## Mus musculus Ras-related protein R-Ras (Rras) (entries 1 to 170 of 340)

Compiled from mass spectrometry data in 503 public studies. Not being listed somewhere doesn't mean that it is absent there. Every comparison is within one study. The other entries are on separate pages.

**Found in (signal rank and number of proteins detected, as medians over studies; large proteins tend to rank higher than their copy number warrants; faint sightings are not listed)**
- aortic root  #80 of 2400 (1 study)
- kidney glomerulus  #170 of 8800 (1 study)
- superior mesenteric artery  #120 of 2400 (1 study)
- thoracic aorta  #180 of 4400 (2 studies, 130 to 240)
- aorta  #200 of 3600 (5 studies, 180 to 290)
- intestinal smooth muscle  #100 of 960 (1 study)
- middle cerebral artery  #110 of 1100 (1 study)
- small mesenteric artery  #120 of 1100 (1 study)
- liver sinusoidal endothelial cells  #320 of 6500 (1 study)
- mesangial cells  #300 of 3500 (1 study)
- gonadal white adipocytes  #460 of 7600 (1 study)
- aortic arch  #230 of 1700 (3 studies, 210 to 500)
- stomach  #540 of 7700 (3 studies, 480 to 740)
- lung  #460 of 5000 (21 studies, middle half 300 to 960)
- subcutaneous white adipose tissue  #520 of 5900 (2 studies, 300 to 740)
- gonadal adipose tissue  #560 of 6400 (1 study)
- visceral adipose tissue  #570 of 6300 (2 studies, 280 to 870)
- tendon  #400 of 3000 (2 studies, 390 to 400)
- pancreatic cancer cells  #620 of 7100 (1 study)
- large intestine  #640 of 7300 (1 study)
- forebrain  #650 of 7600 (1 study)
- glomerular endothelial cells  #480 of 4000 (1 study)
- glomeruli  #750 of 9700 (1 study)
- nucleus pulposus  #530 of 4300 (1 study)
- subcutaneous adipose tissue  #650 of 6200 (2 studies, 360 to 940)
- adipose tissue  #750 of 6500 (1 study)
- right atrium  #690 of 5500 (2 studies, 420 to 960)
- left atrium  #700 of 5300 (2 studies, 400 to 990)
- brain endothelial cells  #540 of 3100 (7 studies, 260 to 730)
- skeletal muscle endothelial cells  #280 of 810 (1 study)
- heart endothelial cells  #290 of 820 (1 study)
- epididymal white adipose tissue  #720 of 4600 (4 studies, 320 to 830)
- gonadal white adipose tissue  #340 of 1000 (1 study)
- colon  #620 of 3300 (12 studies, middle half 490 to 710)
- glomerulus  #730 of 4200 (5 studies, 370 to 1500)
- cerebral microvessels  #550 of 2300 (1 study)
- liver endothelial cells  #740 of 4100 (1 study)
- circle of Willis  #780 of 4000 (1 study)
- intestinal crypt (Paneth cell-enriched)  #390 of 1000 (1 study)
- thymus  #1100 of 7900 (2 studies, 770 to 1500)
- peritoneal macrophages  #1000 of 6800 (1 study)
- cortical thymic epithelial cells  #690 of 2900 (1 study)
- pericytes  #920 of 5000 (1 study)
- pulmonary artery smooth muscle cells  #620 of 2200 (1 study)
- lung endothelial cells  #400 of 900 (1 study)
- lens fiber cells  #660 of 2300 (1 study)
- small intestine  #1100 of 6000 (2 studies, 780 to 1400)
- granulosa cells  #780 of 3200 (1 study)
- cultured microglia  #1200 of 7000 (1 study)
- liver-recruited macrophages  #980 of 4600 (1 study)
- pancreatic cancer organoids  #1000 of 5100 (1 study)
- bEnd.3 cells  #1100 of 5300 (2 studies)
- spinal cord macrophages  #1400 of 8400 (1 study)
- lung fibroblasts  #1300 of 7100 (1 study)
- right ventricle  #1100 of 4900 (3 studies, 680 to 1600)
- small cell lung cancer cells  #1200 of 5700 (1 study)
- fibroblasts  #1400 of 7900 (1 study)
- colon (Mus musculus with Citrobacter rodentium)  #1100 of 4700 (1 study)
- prostate  #920 of 3100 (2 studies, 820 to 1000)
- brown adipose tissue  #1000 of 3800 (10 studies, middle half 910 to 1100)
- γδT17 cells  #1300 of 6100 (1 study)
- ovary  #1400 of 6900 (2 studies, 980 to 1800)
- hepatocytes  #1400 of 7100 (2 studies, 1000 to 1900)
- kidney tubules  #1300 of 6100 (2 studies, 1200 to 1500)
- ileum (Mus musculus with Schistosoma mansoni)  #570 of 1100 (1 study)
- podocytes  #1300 of 5500 (2 studies, 350 to 2200)
- cardiac outflow tract  #1400 of 6200 (1 study)
- jejunum  #1400 of 5400 (3 studies, 1300 to 1700)
- splenic red pulp macrophages  #1500 of 6400 (1 study)
- soleus muscle  #1200 of 4200 (5 studies, 750 to 1800)
- sciatic nerve  #1200 of 3900 (2 studies, 830 to 1500)
- E0771 cells  #1500 of 6000 (1 study)
- bone marrow-derived macrophages  #1500 of 6100 (9 studies, middle half 1200 to 2400)
- distal colon  #1500 of 6000 (1 study)
- astrocytes  #1600 of 6800 (2 studies, 1100 to 2100)
- C2C12 myotubes  #1200 of 3800 (3 studies, 860 to 1700)
- Hepa 1-6 cells  #1500 of 6100 (2 studies, 1300 to 1700)
- rectus femoris muscle  #1000 of 2700 (1 study)
- left ventricle  #1400 of 4800 (5 studies, 750 to 1500)
- thalamus  #1900 of 8800 (1 study)
- cornea  #700 of 1100 (1 study)
- cytotoxic T cells  #1700 of 6800 (3 studies, 1600 to 2000)
- ileum  #840 of 1600 (3 studies, 700 to 1700)
- diaphragm  #1700 of 6100 (1 study)
- spleen  #1800 of 7500 (9 studies, middle half 1500 to 2400)
- embryonic fibroblasts  #1700 of 6400 (20 studies, middle half 1100 to 2100)
- pancreas  #1800 of 7400 (2 studies, 1500 to 2100)
- muscle-tendon junction  #1200 of 3400 (1 study)
- gastric epithelial cells  #1400 of 4400 (1 study)
- skeletal muscle  #1300 of 3800 (9 studies, middle half 1100 to 1700)
- AML12 cells  #1300 of 3900 (2 studies, 1100 to 1600)
- intestine  #1700 of 6000 (4 studies, 820 to 2400)
- heart  #1300 of 3700 (31 studies, middle half 970 to 1700)
- iKras PDAC cells  #1600 of 5100 (1 study)
- proximal colon  #1700 of 5900 (1 study)
- bone marrow-derived dendritic cells (Mus musculus with Murine coronavirus)  #1100 of 2600 (1 study)
- bone marrow-derived dendritic cells  #1200 of 2900 (2 studies, 1100 to 1300)
- lung neutrophils  #1400 of 3800 (1 study)
- skin  #1200 of 2600 (4 studies, 1100 to 1400)
- heart infarct border zone  #1200 of 2900 (1 study)
- calvarial osteoblasts  #1600 of 4800 (1 study)
- alveolar macrophages  #1400 of 4000 (1 study)
- kidney  #1700 of 5500 (22 studies, middle half 1400 to 2200)
- muscle  #1400 of 3500 (2 studies, 960 to 1700)
- submandibular gland  #1400 of 3900 (1 study)
- tibialis anterior muscle  #1200 of 2400 (2 studies, 1100 to 1200)
- forepaw  #1400 of 3500 (1 study)
- sublingual gland  #1500 of 3900 (1 study)
- heart left ventricle  #1300 of 2900 (5 studies, 860 to 1800)
- cortical astrocytes  #1900 of 6500 (1 study)
- spinal cord  #1700 of 4600 (2 studies, 830 to 2500)
- renal proximal tubule cells  #1100 of 2000 (1 study)
- cecum  #1600 of 4200 (1 study)
- mIMCD-3 cells  #1800 of 5100 (2 studies, 730 to 2800)
- gastrocnemius muscle  #1500 of 3400 (5 studies, 640 to 1800)
- nucleus accumbens  #1900 of 5400 (1 study)
- back skin  #1500 of 3600 (1 study)
- kidney (Mus musculus with Mouse kidney parvovirus)  #1200 of 2100 (1 study)
- spinal cord stem cell cultures  #2300 of 7700 (1 study)
- cortical cultures  #1700 of 4200 (1 study)
- GT1-7 cells  #1600 of 3700 (1 study)
- retina  #1900 of 5400 (6 studies, 1200 to 4300)
- microglia  #2100 of 6100 (8 studies, middle half 1800 to 2300)
- C2C12 cells  #2100 of 6100 (2 studies, 1300 to 2900)
- Neuro-2a cells  #2300 of 6900 (3 studies, 2300 to 3400)
- cortical GFP-negative cells  #1700 of 3900 (2 studies, 1600 to 1800)
- dorsal root ganglion  #2400 of 7600 (2 studies, 1900 to 2800)
- lung tumor  #1900 of 5000 (2 studies, 1200 to 2600)
- LM3 cells  #2100 of 5800 (1 study)
- cardiac endothelial cells  #1300 of 2100 (1 study)
- cardiomyocytes  #1800 of 3900 (2 studies, 740 to 2800)
- neural retina  #2200 of 6200 (2 studies, 2000 to 2400)
- cortical cultures (Mus musculus with Human alphaherpesvirus 1)  #1800 of 4100 (1 study)
- bone marrow  #2500 of 7600 (2 studies, 1800 to 3100)
- cortex  #2100 of 5400 (2 studies, 1800 to 2400)
- spermatocytes  #2400 of 7000 (1 study)
- lymph node fibroblastic reticular cells  #1500 of 2800 (1 study)
- tenocytes  #2300 of 6200 (1 study)
- intestinal organoids  #2000 of 4600 (1 study)
- spermatogonia  #2600 of 7300 (1 study)
- Hoxb8-derived macrophages  #2200 of 5100 (2 studies, 1600 to 2700)
- quadriceps muscle  #2100 of 4700 (2 studies, 1700 to 2400)
- alveolar type 2 cells  #1900 of 3700 (1 study)
- corpus callosum  #2200 of 5100 (2 studies, 1500 to 2800)
- bone marrow-derived macrophages (Mus musculus with Mycobacterium avium)  #1400 of 2100 (1 study)
- oocytes  #2100 of 4700 (2 studies, 1600 to 2700)
- liver  #2300 of 5300 (62 studies, middle half 1800 to 2700)
- T-cell blasts  #2100 of 4100 (1 study)
- cerebellum  #2600 of 6500 (4 studies, 1600 to 4300)
- hippocampus  #2400 of 5300 (18 studies, middle half 1700 to 3400)
- preosteoclasts  #2400 of 5600 (1 study)
- mast cells  #2700 of 6600 (1 study)
- NIH-3T3 cells  #2600 of 5800 (4 studies, 1800 to 4600)
- MEF cells  #2400 of 5100 (1 study)
- bone marrow monocytes  #2200 of 4100 (1 study)
- hepatoma cells  #3200 of 8600 (1 study)
- muscle stem cells  #2700 of 5900 (2 studies, 610 to 4700)
- MH22a cells  #2800 of 6300 (1 study)
- blood myeloid cells  #2700 of 6000 (1 study)
- macrophages  #2600 of 5500 (2 studies, 1900 to 3300)
- NCU10K cells  #2100 of 3600 (1 study)
- testis  #3200 of 7800 (4 studies, 900 to 5200)
- fetal liver HSPCs  #2100 of 3300 (1 study)
- Th17 cells  #2500 of 4600 (2 studies, 1500 to 3400)
- hypothalamus  #3000 of 6700 (2 studies, 3000 to 3100)
- striatum  #3100 of 6700 (4 studies, 2400 to 3800)
- peripheral nerve  #2100 of 2900 (1 study)
- brain  #3000 of 6100 (25 studies, middle half 2600 to 3600)
- neuroblastoma tumor  #3500 of 8200 (2 studies, 2400 to 4700)
- RAW264.7 cells  #2800 of 5100 (2 studies, 2700 to 2900)